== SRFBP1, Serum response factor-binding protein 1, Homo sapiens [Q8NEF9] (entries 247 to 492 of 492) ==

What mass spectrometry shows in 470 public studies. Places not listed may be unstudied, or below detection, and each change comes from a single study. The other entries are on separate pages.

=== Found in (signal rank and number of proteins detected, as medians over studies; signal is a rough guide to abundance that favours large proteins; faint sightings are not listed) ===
- astrocytes (Homo sapiens with Human immunodeficiency virus 1 with Severe acute respiratory syndrome coronavirus 2) | no. 3600 of 5600 (1 study)
- T-ALL cells | no. 4200 of 7500 (1 study)
- leukemic stem/progenitor cells | no. 4300 of 7800 (1 study)
- SD-1 cells | no. 3700 of 5700 (1 study)
- KM12L4a cells | no. 3700 of 5600 (1 study)
- brain endothelial cells | no. 4500 of 8500 (1 study)
- KM12SM cells | no. 4000 of 6700 (1 study)
- EBC-1 cells | no. 4100 of 7100 (1 study)
- SK-N-BE(2) cells | no. 4000 of 6600 (2 studies, 3500 to 4600)
- valve interstitial cells | no. 4300 of 7600 (1 study)
- NCI-H1975 cells | no. 4400 of 7900 (1 study)
- neural stem cells | no. 4600 of 8400 (2 studies, 4300 to 4800)
- A375R cells | no. 3800 of 5600 (1 study)
- LM3 cells | no. 3600 of 5300 (1 study)
- UM-UC-3 cells | no. 3600 of 5200 (1 study)
- EGI-1 cells | no. 3800 of 5800 (1 study)
- mobilized peripheral blood CD34+ cells | no. 4600 of 8300 (1 study)
- UT-7 cells | no. 3900 of 5900 (1 study)
- A-498 cells | no. 4400 of 7400 (1 study)
- HaCaT cells | no. 4700 of 8400 (3 studies, 2300 to 5200)
- AC16 cells | no. 4100 of 6500 (2 studies)
- kidney endothelial cells | no. 4700 of 8500 (1 study)
- HUVEC | no. 4700 of 8500 (3 studies, 3400 to 4900)
- OE33 cells | no. 3800 of 5500 (1 study)
- TT cells | no. 4600 of 8100 (1 study)
- lung endothelial cells | no. 4800 of 8500 (1 study)
- JJN-3 cells | no. 4800 of 8400 (1 study)
- retinal pigment epithelium | no. 4400 of 7100 (1 study)
- NB1 cells | no. 4800 of 8300 (2 studies, 4300 to 5300)
- LM2 cells | no. 4500 of 7400 (1 study)
- iPSC-derived cardiac cells | no. 4300 of 6800 (1 study)
- A549-ACE2 cells (Homo sapiens with Severe acute respiratory syndrome-related coronavirus) | no. 4000 of 5700 (1 study)
- cultured cancer cells | no. 4800 of 8300 (1 study)
- metastatic pancreatic ductal adenocarcinoma tumor | no. 4400 of 7000 (1 study)
- iPSC-derived neural cells | no. 4800 of 8300 (1 study)
- OCI-AML2 cells | no. 4100 of 6100 (1 study)
- pancreatic neuroendocrine neoplasm | no. 4400 of 7000 (1 study)
- cardiac endothelial cells | no. 4900 of 8400 (1 study)
- LP-1 cells | no. 4800 of 8100 (1 study)
- Mono-Mac-6 cells | no. 4100 of 6000 (1 study)
- breast | no. 4100 of 5900 (1 study)
- MM6 cells | no. 4100 of 5900 (1 study)
- bone marrow plasma cells | no. 4100 of 5900 (1 study)
- HFFF2 cells | no. 4400 of 6700 (1 study)
- PC-3 cells | no. 5000 of 8300 (2 studies, 4000 to 6000)
- OPM-2 cells | no. 4900 of 8100 (1 study)
- articular chondrocytes | no. 4700 of 7200 (1 study)
- lung | no. 5200 of 8800 (3 studies, 2900 to 6000)
- microglia | no. 4700 of 7200 (1 study)
- breast tumor | no. 4500 of 6700 (1 study)
- iPSC-derived retinal pigment epithelium | no. 4800 of 7600 (1 study)
- liver endothelial cells | no. 5100 of 8400 (1 study)
- MV4-11 cells | no. 5100 of 8400 (2 studies, 4700 to 5600)
- IMR-90 cells | no. 4900 of 7500 (1 study)
- synovial membrane | no. 4800 of 7000 (1 study)
- Ewing sarcoma cells | no. 4900 of 7300 (1 study)
- blood outgrowth endothelial cells | no. 5300 of 8300 (1 study)
- Merkel cell carcinoma xenograft tumor (Homo sapiens with Mus musculus) | no. 6400 of 11000 (1 study)

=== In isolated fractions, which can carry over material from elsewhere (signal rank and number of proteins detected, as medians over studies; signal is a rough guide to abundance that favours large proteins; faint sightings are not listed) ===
- HCT116 cells, nucleoli | no. 190 of 970 (1 study)
- Huh7 cells, nucleus | no. 600 of 4200 (1 study)
- RPE1 cells, chromatin | no. 680 of 4600 (1 study)
- HEK293 cells, chromatin | no. 710 of 4500 (1 study)
- U2OS cells, chromatin | no. 840 of 4400 (2 studies, 770 to 920)
- foreskin fibroblasts, nucleus | no. 1100 of 4500 (1 study)
- fibroblasts, nucleus (Homo sapiens with Murine respirovirus) | no. 1600 of 6600 (1 study)
- fibroblasts, nucleus | no. 1600 of 6600 (1 study)

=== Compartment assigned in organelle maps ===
- nucleus (UniProt gives cytoplasm and perinuclear region) | U2OS cells, NCI-H1568 cells, NCI-H2009 cells, NCI-H727 cells, Flp-In 293 cells, iNeurons, CFBE41o- cells
- nucleus, including nucleolus (UniProt gives cytoplasm and perinuclear region) | HCC827 cells, MCF7 cells, NCI-H322 cells

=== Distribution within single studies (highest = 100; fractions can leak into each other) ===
- pleura cancer cell lines 100, autonomic ganglia cancer cell lines 97, biliary tract cancer cell lines 83, upper aerodigestive tract cancer cell lines 70, down to haematopoietic and lymphoid cancer cell lines 41
- induced pluripotent stem cells 100, embryoid bodies 63, foreskin fibroblasts 55
- RKO cells 100, induced pluripotent stem cells 39, HT-29 cells 37
- PLB-985 cells 100, SKM-1 cells 77, SIG-M5 cells 69, OCI-AML3 cells 66, down to SET-2 cells 17
- G-361 cells 100, SK-MEL-3 cells 85, SH-4 cells 80, RPMI-7951 cells 55, down to A375 cells 46
- KYSE-270 cells 100, SU.86.86 cells 89, TT cells 31, COR-L24 cells 12
- HLE cells 100, SNU-182 cells 84, HuH-1 cells 54, HLF cells 52, down to PH5CH hepatocytes 37
- SK-MEL-2 cells 100, LPS141 cells 90, SK-MEL-147 cells 83, BLM cells 65, down to MCF7 cells 37
- PANC-1 cells 100, MIA PaCa-2 cells 87, Panc 10.05 cells 72, HPAC cells 65, down to AsPC-1 cells 47
- HLE cells 100, SNU-182 cells 84, PH5CH-LTm cells 61, PH5CM-LTb1 cells 59, down to PH5CH cells 37
- fractions of neural stem cells: nucleus 100, whole 39, cytosol 36
- K562 cells 100, NOMO-1 cells 59, MOLM-16 cells 31

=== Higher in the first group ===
- CR-1-31-B (10 nM, 36 h) vs DMSO [human A375 melanoma cells]: 2.4-fold (n=4)
- CR-1-31-B (10 nM, 36 h) vs DMSO [BRAF-inhibitor-resistant human A375R melanoma cells selected with PLX4032]: 2-fold (n=4)
- EBV infection (2 days) vs uninfected [primary B cells isolated from human peripheral blood and cultured]: 2-fold (n=3)
- TNFa-mix vs untreated [human Caco-2 cells]: 2-fold (n=6)
- STIL vs FOXJ1-negative epithelium [laser-microdissected epithelial cells from human fallopian tube lesions and high-grade serous carcinoma]: 1.6-fold (n=8)
- chronic heat stress 39 °C for 1 day vs 37 °C, wild type [human HEK293T cells]: 1.9-fold (n=3)
- cPDS vs untreated [human HEK293T cells]: 1.6-fold (n=5)
- HCMV infection (48 h) vs mock, in wild-type cells [human HFF-1 foreskin fibroblasts]: 1.8-fold (n=4)
- HCMV infection (72 h) vs mock, in ZAP knockout cells [human HFF-1 foreskin fibroblasts]: 2.7-fold (n=4)
- narciclasine (24 h) vs DMSO [human HMC3 microglial cells]: 1.7-fold (n=3)
- NCGC-6782 (1 µM, 24 h) vs DMSO [human HT-1080 cells]: 1.6-fold (n=4)
- iPSC 201B7 vs parental dermal fibroblasts [human induced pluripotent stem cells 201B7 vs human dermal fibroblasts HDF1388 in culture]: 2.4-fold (n=3)
- day 4 of differentiation vs day 0 iPSCs [human Ff-I01 iPSCs differentiated into hepatocyte-like cells in 2D culture]: 1.6-fold (n=2)
- day 7 of differentiation vs day 0 iPSCs [human Ff-I01 iPSCs differentiated into hepatocyte-like cells in 2D culture]: 2.3-fold (n=3)
- day 9 of differentiation vs day 0 iPSCs [human Ff-I01 iPSCs differentiated into hepatocyte-like cells in 2D culture]: 1.6-fold (n=3)
- CDS2 knockout vs control sgRNA [human K562 leukemia cells]: 1.6-fold (n=4)
- ALKAL2 with lorlatinib vs ALKAL2 alone, 24 h [human NB1 neuroblastoma cells]: 1.4-fold (n=2)
- signet ring carcinoma cells vs non-cancerous epithelial cells [laser-microdissected cells from formalin-fixed prostate tissue of a patient with signet ring cell carcinoma]: 2.7-fold (n=3)
- 12 h after enzymatic dissociation vs undissociated monolayer [human induced pluripotent stem cell-derived retinal pigment epithelium monolayers]: 1.7-fold (n=3)
- 48 h after enzymatic dissociation vs undissociated monolayer [human induced pluripotent stem cell-derived retinal pigment epithelium monolayers]: 1.4-fold (n=3)
- H2O2 (60 min) vs untreated [chromatin fraction of human U2OS cells]: 1.9-fold (n=4)
- TBXT-inhibiting DARPin D4 vs control DARPin E3_5, both with non-targeting sgRNA [human UM-Chor1 chordoma cells expressing Cas9]: 1.9-fold (n=3)
- TBXT-inhibiting DARPin D4 vs control DARPin E3_5, both with IGFBP3 knockout [human UM-Chor1 chordoma cells expressing Cas9]: 1.7-fold (n=3)

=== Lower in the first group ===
- 6 Gy irradiation (48 h) vs untreated, in PBRM1 knockout cells [human 1BR3-hTERT immortalized fibroblasts]: 1.5-fold (n=2)
- 22Rv1 prostate cancer cells vs benign RWPE-1 cells, both in MEM [human 22Rv1 prostate cancer cells vs human RWPE-1 benign prostate epithelial cells]: 3.1-fold (n=3)
- gefitinib (48 h) vs untreated, both with control siRNA [human A431 epidermoid carcinoma cells]: 1.3-fold (n=3)
- dexamethasone (1 µM, 48 h) vs untreated [human A549 lung adenocarcinoma cells]: 1.5-fold (n=4)
- TGS1 knockdown vs control shRNA [human acute myeloid leukaemia cells]: 1.6-fold (n=3)
- SARS-CoV-2 infection (24 h) vs mock [human Calu-3 cells]: 1.3-fold (n=3)
- cortical organoids (IDMA medium) vs undifferentiated iPSCs [10-week cortical organoids differentiated from human induced pluripotent stem cells vs human induced pluripotent stem cells (UCLiOO017-A-1 line)]: quantified only in iPSC (n=3)
- p62 knockdown vs control shRNA [cultured human cancer cells carrying mutant p53 R273H]: 1.5-fold (n=2)
- p53 and p62 double knockdown vs control shRNA [cultured human cancer cells carrying mutant p53 R273H]: 1.8-fold (n=2)
- 14 days of differentiation (PBS) vs undifferentiated [human neural stem cells differentiated in culture for 14 days vs human neural stem cells in culture]: 1.7-fold (n=3)
- embryoid bodies vs iPSCs [embryoid bodies differentiated from human hi12 iPSCs vs human hi12 induced pluripotent stem cells]: 1.6-fold (n=3)
- embryoid body differentiation vs undifferentiated stem cells [embryoid bodies differentiated from human HS980 embryonic stem cells vs human HS980 embryonic stem cells]: 1.3-fold (n=3)
- orthochromatic stage vs polychromatophilic stage [FACS-sorted erythroid cells from in vitro differentiation of human CD34+ hematopoietic stem and progenitor cells]: 1.8-fold (n=4)
- gefitinib-resistant HCC827/GR vs parental HCC827 [human HCC827 lung adenocarcinoma cells]: 1.8-fold (n=3)
- TGFB1 (10 ng/mL, 48 h) vs untreated [human HCCLM3 hepatocellular carcinoma cells]: 2.4-fold (n=3)
- AOX expression in COX6B1 knockout vs COX6B1 knockout [human HEK293 cells]: 1.5-fold (n=3)
- cysteine-free medium vs complete medium (24 h) [human HEK293T cells]: 1.6-fold (n=4)
- 14 days on 2D polystyrene vs day 0 [CD34-positive hematopoietic stem cells from mobilized peripheral blood of healthy donors, expanded in vitro]: 2.1-fold (n=4)
- induced hepatocytes vs iPSCs, both control [induced hepatocytes differentiated from human iPSCs in culture vs human induced pluripotent stem cells]: quantified only in iPSC control (n=5)
- day 1 vs day 0 of neuronal differentiation [H9 human embryonic stem cells differentiating into induced neurons by NGN2 induction]: 1.4-fold (n=2)
- day 2 vs day 0 of neuronal differentiation [H9 human embryonic stem cells differentiating into induced neurons by NGN2 induction]: 2.1-fold (n=2)
- day 4 vs day 0 of neuronal differentiation [H9 human embryonic stem cells differentiating into induced neurons by NGN2 induction]: 2.5-fold (n=2)
- day 6 vs day 0 of neuronal differentiation [H9 human embryonic stem cells differentiating into induced neurons by NGN2 induction]: 2.6-fold (n=2); this study has 3 more such comparisons
- day 7 of neuronal induction vs undifferentiated iPSCs [human iPSC-derived cells carrying doxycycline-inducible NGN2, cultured feeder-free]: 4.1-fold (n=3)
- day 14 of neuronal induction vs undifferentiated iPSCs [human iPSC-derived cells carrying doxycycline-inducible NGN2, cultured feeder-free]: 4.6-fold (n=3)
- day 17 of differentiation vs day 0 [human induced pluripotent stem cells differentiated into keratinocytes in culture]: 2.1-fold (n=5)
- day 3 of neuronal differentiation vs undifferentiated iPSCs [human KOLF2.1J iPSCs differentiated into neurons in culture]: 1.8-fold (n=5)
- day 7 of neuronal differentiation vs undifferentiated iPSCs [human KOLF2.1J iPSCs differentiated into neurons in culture]: 4-fold (n=5)
- day 10 of neuronal differentiation vs undifferentiated iPSCs [human KOLF2.1J iPSCs differentiated into neurons in culture]: 3-fold (n=5)
- day 14 of neuronal differentiation vs undifferentiated iPSCs [human KOLF2.1J iPSCs differentiated into neurons in culture]: 4.6-fold (n=5); this study has 2 more such comparisons
- day 3 vs day 0 of doxycycline-induced NGN3 differentiation [human NGN3-inducible iPSC-derived neurons (NGN3m line) differentiated in culture]: 2.1-fold (n=3)
- day 5 vs day 0 of doxycycline-induced NGN3 differentiation [human NGN3-inducible iPSC-derived neurons (NGN3m line) differentiated in culture]: 2.9-fold (n=3)
- day 17 of differentiation vs day 0 iPSCs [human Ff-I01 iPSCs differentiated into hepatocyte-like cells in 2D culture]: 2.2-fold (n=2)
- day 21 of differentiation vs day 0 iPSCs [human Ff-I01 iPSCs differentiated into hepatocyte-like cells in 2D culture]: 2.4-fold (n=3)
- long-term estrogen-deprived (LTED) cells in their own estrogen-free medium vs parental cells in normal medium [human MCF7 breast cancer cells]: 1.6-fold (n=3)
- palbociclib (7 days) vs DMSO, in serum-containing medium [human MDA-MB-231 breast cancer cells]: 2.2-fold (n=2)
- palbociclib (7 days) vs DMSO, serum-free medium for the last 24 h [human MDA-MB-231 breast cancer cells]: 1.7-fold (n=3)
- 100 nM crenolanib vs DMSO control [human MOLM-14 acute myeloid leukemia cells]: 1.4-fold (n=3)
- radioresistant OE33R vs parental radiosensitive OE33P [human OE33 oesophageal adenocarcinoma cells]: 1.8-fold (n=4)
- wheldone (1 µM, 24 h) vs DMSO [human OV231 ovarian cancer cells]: 1.9-fold (n=3)
- RMC-7977 (168 h) vs DMSO [human PANC-1 pancreatic cancer cells]: 1.9-fold (n=3)
- 5 uM brequinar (24 h) vs DMSO [human PaTu-8902 pancreatic cancer cells]: 1.3-fold (n=3)
- 500 nM brequinar (7 days) vs DMSO [human PaTu-8902 pancreatic cancer cells]: 1.8-fold (n=3)
- 5 uM brequinar (7 days) vs DMSO [human PaTu-8902 pancreatic cancer cells]: 2.9-fold (n=3)
- 5 uM brequinar (24 h) vs DMSO [human PaTu-8988T pancreatic cancer cells]: 1.6-fold (n=3)
- PC3 prostate cancer cells vs benign RWPE-1 cells, both in MEM [human PC3 prostate cancer cells vs human RWPE-1 benign prostate epithelial cells]: 2.7-fold (n=3)
- hypoxia (1% O2, 24 h) vs normoxia (20% O2, 24 h) [primary proximal tubular epithelial cells cultured from human kidney]: 1.3-fold (n=3)
- day 3 vs day 0 of neuronal induction, 2D culture [human ReNcell neural stem cells differentiated into neurons]: 1.8-fold (n=2)
- day 8 vs day 0 of neuronal induction, 2D culture [human ReNcell neural stem cells differentiated into neurons]: 2-fold (n=2)
- day 18 vs day 0 of neuronal induction, 2D culture [human ReNcell neural stem cells differentiated into neurons]: 2-fold (n=2)
- day 3 vs day 0 of neuronal induction, 3D culture [human ReNcell neural stem cells differentiated into neurons]: 1.5-fold (n=2); this study has 2 more such comparisons
- palbociclib 6 days vs 2 days [human RPE1 cells arrested in G1 with palbociclib]: 1.3-fold (n=3)
- 10 µM TCBPS vs DMSO (8 days) [in vitro differentiated human SGBS adipocytes]: 1.5-fold (n=4)
- differentiated vs undifferentiated, wild type [human SH-SY5Y neuroblastoma cells]: 1.8-fold (n=3)
- 3D culture vs 2D culture [human SK-HEP-1 hepatocellular carcinoma cells]: 1.5-fold (n=4)
- Semliki Forest virus infection vs mock [human THP-1 cells]: 1.7-fold (n=4)
- MVA infection (12 h) vs mock-infected (12 h) [PMA-differentiated human THP-1 macrophages]: 1.3-fold (n=2)
- DON vs untreated [human U1 promonocytic cells latently infected with HIV-1]: 1.5-fold (n=3)
- DON plus prostratin vs untreated [human U1 promonocytic cells latently infected with HIV-1]: 1.5-fold (n=3)
- DON vs untreated [human U937 promonocytic cells]: 1.5-fold (n=3)
- DON plus prostratin vs untreated [human U937 promonocytic cells]: 1.5-fold (n=3)
- aging vs control [human WI-38 fibroblast cells]: 1.9-fold

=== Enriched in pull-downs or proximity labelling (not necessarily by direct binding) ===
- BirA*-GR pull-down vs BirA* alone, both with dexamethasone [BioID streptavidin pull-downs of BirA*-GR from human Flp-In T-REx 293 cells vs streptavidin pull-downs of BirA* control from human Flp-In T-REx 293 cells]: quantified only in GR Dex (n=2)
- BirA-ADAR1 p110 vs BirA-GFP, untreated [BioID proximity-labeling pull-downs from human Flp-In T-REx 293 cells]: quantified only in p110 untreated (n=3)
- BirA-ADAR1 p110 vs BirA-GFP, both interferon alpha 2a treated [BioID proximity-labeling pull-downs from human Flp-In T-REx 293 cells]: quantified only in p110 IFN (n=3)
- BirA-ADAR1 p110 vs BirA-GFP, both poly(I:C) treated [BioID proximity-labeling pull-downs from human Flp-In T-REx 293 cells]: quantified only in p110 poly(I:C) (n=3)
- anti-IGF2BP3 pull-down vs control IgG, DMSO vehicle [anti-IGF2BP3 or control IgG immunoprecipitates from human HCT116 cells]: 54-fold (n=3)
- anti-IGF2BP3 pull-down vs control IgG, tunicamycin [anti-IGF2BP3 or control IgG immunoprecipitates from human HCT116 cells]: 69-fold (n=3)
- anti-IGF2BP3 pull-down with RNase wash vs control IgG, DMSO vehicle [anti-IGF2BP3 or control IgG immunoprecipitates from human HCT116 cells]: 37-fold (n=3)
- TurboID-UPF3B wild type vs TurboID control [proximity-labelled proteins in human Flp-In T-REx 293 UPF3B knockout cells]: quantified only in UPF3B wild type (n=3)
- EHMT2-BirA*Flag pull-down vs BirA*Flag alone [streptavidin pull-downs from human HEK293 cells]: 9.1-fold (n=3)
- tLT330-BirA*Flag pull-down vs BirA*Flag alone [streptavidin pull-downs from human HEK293 cells]: 3.6-fold (n=3)
- BirA-RAD18 vs BirA control, both UV-exposed with biotin [streptavidin pull-downs from human HEK-293 cells expressing AP-ubiquitin and BirA constructs]: 2.7-fold (n=3)
- K57A-Rlig1 pull-down vs bead control, menadione-treated cells [pull-downs with recombinant K57A-Rlig1 from lysates of human HEK293 Rlig1-knockout cells vs pull-downs with beads alone from lysates of human HEK293 Rlig1-knockout cells]: quantified only in K57A-Rlig1 (n=3)
- organic solvent extraction followed by Ti4+-IMAC capture vs total cell lysate [human 293T cells]: 32-fold (n=3)
- organic solvent extraction of cross-linked nucleic acid-protein complexes vs total cell lysate [human 293T cells]: 8.9-fold (n=3)
- miniTurbo-CSNK1G1 (30 min biotin) vs miniTurbo-V5 alone (60 min biotin) [streptavidin pull-downs from human HEK293T cells]: quantified only in CK1γ1 bait (n=3)
- IRF9-TurboID vs TurboID-GFP, both with IFN-α2 for 120 min [streptavidin pull-downs of biotinylated proteins from human MRC-5/hTERT lung fibroblasts expressing TurboID fusions]: quantified only in IRF9 120 min (n=3)
- TurboID-TAp53β pull-down vs TurboID alone [streptavidin pull-downs from human U2OS Flp-In T-REx cells expressing TurboID fusions, induced with tetracycline for 24 h]: 3.8-fold (n=3)
- TurboID-Δ133p53α pull-down vs TurboID alone [streptavidin pull-downs from human U2OS Flp-In T-REx cells expressing TurboID fusions, induced with tetracycline for 24 h]: 3-fold (n=3)
- TurboID-Δ40p53α pull-down vs TurboID alone [streptavidin pull-downs from human U2OS Flp-In T-REx cells expressing TurboID fusions, induced with tetracycline for 24 h]: 4-fold (n=3)
- MXP probe pull-down vs DMSO beads [pull-downs from lysates of BRCA1-corrected human UWB1.289 ovarian cancer cells]: quantified only in Corrected MXP (n=2)
- MXP probe pull-down vs negative-control probe MXP-NC [pull-downs from lysates of BRCA1-corrected human UWB1.289 ovarian cancer cells]: quantified only in Corrected MXP (n=2)

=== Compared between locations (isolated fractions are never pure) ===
- nucleus vs cytosol, resting cells [Homo sapiens CD4+ T cells]: 11-fold higher (n=3)
- fibroblasts vs iPSCs [Homo sapiens]: 1.8-fold lower (n=3)
- foreskin fibroblasts vs HS980 embryonic stem cells [Homo sapiens]: 1.4-fold lower (n=3)
- nuclear vs cytoplasmic fraction, mock-infected [Homo sapiens foreskin fibroblasts]: 7.8-fold higher (n=3)
- nuclear fraction vs cytoplasmic fraction [Homo sapiens HEK293F cells]: 4.6-fold higher (n=4)
- microsomes vs cell lysate [human HEK293T cells expressing cleavable epitope-tagged SEC61b]: 1.4-fold higher (n=3)
- HLE cells vs PH5CH hepatocytes [Homo sapiens]: 2.3-fold higher (n=3)
- nucleus vs whole cell input [human neural stem cells]: 2.6-fold higher (n=4)
- nucleus vs cytosol [human neural stem cells]: 2.8-fold higher (n=4)
- RKO cells vs iPSCs [Homo sapiens]: 2.5-fold higher (n=3)

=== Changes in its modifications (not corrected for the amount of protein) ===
- K234 acetylation (Q8NEF9): HDAC3 knockout with catalytically inactive HDAC3 vs wild type [human HAP1 cells]: 2.1-fold higher (n=3)
- K423 acetylation (Q8NEF9): HDAC3 knockout with catalytically inactive HDAC3 vs wild type [human HAP1 cells]: 1.5-fold higher (n=3)
- S184 phosphorylation (Q8NEF9): vvDD-IL2 vaccinia virus infection vs mock [human PANC-1 pancreatic carcinoma cells]: 3.5-fold higher (n=4)
- S203 phosphorylation (Q8NEF9): orthochromatic stage vs polychromatophilic stage [FACS-sorted erythroid cells from in vitro differentiation of human CD34+ hematopoietic stem and progenitor cells]: 4-fold lower (n=4)
- S203 phosphorylation (Q8NEF9): MRTX1257 (24 h) vs DMSO [human NCI-H358 lung cancer cells]: 2-fold lower (n=4)
- S203 phosphorylation (Q8NEF9): activation for 6 h vs unstimulated [human Jurkat T cells]: 3.4-fold higher (n=3)
- S203 phosphorylation (Q8NEF9): MRTX1257 (24 h) vs DMSO [human MIA PaCa-2 pancreatic cancer cells]: 2.2-fold lower (n=4)
- S203 phosphorylation (Q8NEF9): 18 nM carfilzomib (24 h) vs DMSO [human MM.1S multiple myeloma cells]: 7.4-fold lower (n=3)
- S203 phosphorylation (Q8NEF9): copanlisib (24 h) vs vehicle control (24 h) [human pancreatic ductal adenocarcinoma cells]: 2.1-fold lower (n=3)
- S203 phosphorylation (Q8NEF9): copanlisib plus subasumstat (24 h) vs vehicle control (24 h) [human pancreatic ductal adenocarcinoma cells]: 2.1-fold lower (n=3)
- S203 phosphorylation (Q8NEF9): USP7 inhibitor (2 h) vs untreated [human retinal pigment epithelial cells]: 1.3-fold lower (n=3)
- S203 phosphorylation (Q8NEF9): USP7 inhibitor (4 h) vs untreated [human retinal pigment epithelial cells]: 1.7-fold lower (n=2)
- S203 phosphorylation (Q8NEF9): okadaic acid vs untreated [human retinal pigment epithelial cells]: 1.5-fold lower (n=3)
- S203 phosphorylation (Q8NEF9): DYRK1B-SFB overexpression (doxycycline, 36 h) vs DYRK1B control line [human RPE1 epithelial cells]: 2.2-fold lower (n=2)
- S203 phosphorylation (Q8NEF9): DYRK1A(WT)-SFB overexpression vs parental [human RPE-1 retinal pigment epithelial cells]: 2-fold lower (n=4)
- S203 phosphorylation (Q8NEF9): kinase-dead DYRK1A(K188R)-SFB vs wild-type DYRK1A-SFB overexpression [human RPE-1 retinal pigment epithelial cells]: 2.7-fold higher (n=4)
- S203 phosphorylation (Q8NEF9): 2 µM rosiglitazone vs solvent control [differentiated human SGBS adipocytes at day 12]: 3-fold lower (n=4)
- S203 phosphorylation (Q8NEF9): 4 days vs 0 min of differentiation [human pluripotent stem cells differentiating into cerebral organoids]: 1.6-fold lower (n=4)
- S203 phosphorylation (Q8NEF9): 8 days vs 0 min of differentiation [human pluripotent stem cells differentiating into cerebral organoids]: 1.8-fold lower (n=4)
- S203 phosphorylation (Q8NEF9): MRTX1257 (24 h) vs DMSO [human SW837 colorectal cancer cells]: 1.4-fold lower (n=4)
- S205 phosphorylation (Q8NEF9): 4 days vs 0 min of differentiation [human pluripotent stem cells differentiating into cerebral organoids]: 1.6-fold lower (n=4)
- S205 phosphorylation (Q8NEF9): 8 days vs 0 min of differentiation [human pluripotent stem cells differentiating into cerebral organoids]: 1.6-fold lower (n=4)
- S231 phosphorylation (Q8NEF9): vvDD-IL2 vaccinia virus infection vs mock [human PANC-1 pancreatic carcinoma cells]: 1.3-fold lower (n=4)
- S264 phosphorylation (Q8NEF9): 30 min anti-IgM stimulation vs unstimulated, both with DMSO solvent [human BL-2 Burkitt lymphoma cells]: 1.4-fold lower (n=2)
- S264 phosphorylation (Q8NEF9): calcium ionophore-derived EVs (30 min) vs PBS [human HMEC-1 microvascular endothelial cells]: 2.1-fold higher (n=3)
- S264 phosphorylation (Q8NEF9): activation for 6 h vs unstimulated [human Jurkat T cells]: 2.9-fold lower (n=3)
- S264 phosphorylation (Q8NEF9): MRTX1257 (24 h) vs DMSO [human MIA PaCa-2 pancreatic cancer cells]: 1.4-fold lower (n=4)
- S264 phosphorylation (Q8NEF9): cisplatin for 24 h vs untreated, V5 control cells [human OVCAR5 ovarian cancer cells]: 2.6-fold lower (n=4)
- S264 phosphorylation (Q8NEF9): cisplatin for 24 h vs untreated, V5-CT45 cells [human OVCAR5 ovarian cancer cells]: 3.1-fold lower (n=4)
- S264 phosphorylation (Q8NEF9): LB-100 (4 µM, 12 h) vs untreated [human SW-480 colorectal adenocarcinoma cells]: 1.6-fold lower (n=4)
- S264 phosphorylation (Q8NEF9): MRTX1257 (24 h) vs DMSO [human SW837 colorectal cancer cells]: 1.5-fold lower (n=4)
- S264 phosphorylation (Q8NEF9): MRTX1257 (72 h) vs DMSO [human SW837 colorectal cancer cells]: 3.9-fold lower (n=4)
- S349 phosphorylation (Q8NEF9): 30 min anti-IgM stimulation vs unstimulated, both with DMSO solvent [human BL-2 Burkitt lymphoma cells]: 2-fold lower (n=2)
- S349 phosphorylation (Q8NEF9): copanlisib (24 h) vs vehicle control (24 h) [human pancreatic ductal adenocarcinoma cells]: 2.3-fold lower (n=3)
- S349 phosphorylation (Q8NEF9): copanlisib plus subasumstat (24 h) vs vehicle control (24 h) [human pancreatic ductal adenocarcinoma cells]: 2.3-fold lower (n=3)
- S351 phosphorylation (Q8NEF9): 10% serum (10 min) vs untreated [human BT-474 cells]: 13-fold higher (n=4)
- S367 phosphorylation (Q8NEF9): 30 min anti-IgM stimulation vs unstimulated, both with DMSO solvent [human BL-2 Burkitt lymphoma cells]: 2-fold lower (n=2)
- S367 phosphorylation (Q8NEF9): 10% serum (10 min) vs untreated [human BT-474 cells]: 14-fold lower (n=4)
- S367 phosphorylation (Q8NEF9): 10% serum (10 min) vs untreated [human cardiac myocytes (HCM) in culture]: 3.3-fold lower (n=4)
- S367 phosphorylation (Q8NEF9): 10% serum (10 min) vs untreated [human HaCaT cells]: 4.6-fold higher (n=4)
- S367 phosphorylation (Q8NEF9): cisplatin for 24 h vs untreated, V5 control cells [human OVCAR5 ovarian cancer cells]: 1.7-fold lower (n=4)
- S367 phosphorylation (Q8NEF9): cisplatin for 24 h vs untreated, V5-CT45 cells [human OVCAR5 ovarian cancer cells]: 1.9-fold lower (n=4)
- S367 phosphorylation (Q8NEF9): USP7 inhibitor (2 h) vs untreated [human retinal pigment epithelial cells]: 1.7-fold higher (n=3)
- S367 phosphorylation (Q8NEF9): USP7 inhibitor (4 h) vs untreated [human retinal pigment epithelial cells]: 2.2-fold higher (n=2)
- S367 phosphorylation (Q8NEF9): okadaic acid vs untreated [human retinal pigment epithelial cells]: 1.5-fold higher (n=3)
- T199 phosphorylation (Q8NEF9): MRTX1257 (24 h) vs DMSO [human NCI-H358 lung cancer cells]: 1.6-fold lower (n=4)
- T221 phosphorylation (Q8NEF9): HBSS starvation (1 h) vs fed DMEM [human A549 cells]: 2.2-fold lower (n=6)
- T221 phosphorylation (Q8NEF9): 30 min anti-IgM stimulation vs unstimulated, both with DMSO solvent [human BL-2 Burkitt lymphoma cells]: 2.6-fold lower (n=2)
- T221 phosphorylation (Q8NEF9): vvDD-IL2 vaccinia virus infection vs mock [human PANC-1 pancreatic carcinoma cells]: 2-fold lower (n=4)
- T365 phosphorylation (Q8NEF9): DYRK1B-SFB overexpression (doxycycline, 36 h) vs DYRK1B control line [human RPE1 epithelial cells]: 1.3-fold lower (n=2)